## Alpha-1,4 glucan phosphorylase (PYGB), Gallus gallus

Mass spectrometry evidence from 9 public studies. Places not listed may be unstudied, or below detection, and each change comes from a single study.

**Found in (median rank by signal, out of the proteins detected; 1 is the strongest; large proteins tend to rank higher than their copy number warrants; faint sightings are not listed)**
- blood plasma  no. 140 of 660 (1 study)
- breast muscle  no. 120 of 400 (1 study)
- brain  no. 540 of 6300 (1 study)
- bursa of Fabricius (Gallus gallus with Reticuloendotheliosis virus)  no. 1300 of 5600 (1 study)
- midbrain  no. 1700 of 5800 (1 study)
- liver  no. 1700 of 5300 (1 study)
- chondrogenic micromass culture  no. 2300 of 5900 (1 study)
- DT40 cells  no. 3200 of 6100 (1 study)

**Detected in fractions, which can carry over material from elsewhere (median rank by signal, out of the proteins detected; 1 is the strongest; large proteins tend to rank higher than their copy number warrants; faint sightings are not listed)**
- pectoralis major muscle, sarcoplasmic reticulum  no. 28 of 1700 (1 study)

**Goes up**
- day 6 vs day 1 of chondrogenic culture — chondrogenic micromass cultures from chicken embryonic limb bud chondroprogenitor cells — 1.8× (n=3)